DOCK6 – Dedicator of cytokinesis 6 in Sus scrofa

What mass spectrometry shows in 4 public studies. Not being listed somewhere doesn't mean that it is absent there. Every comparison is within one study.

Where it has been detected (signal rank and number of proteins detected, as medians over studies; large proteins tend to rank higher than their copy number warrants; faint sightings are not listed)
endometrium; rank 1100 of 5100 (1 study)
granulosa cells; rank 910 of 3100 (1 study)
pancreatic ductal organoids; rank 3500 of 8300 (1 study)
lung; rank 3300 of 6100 (1 study)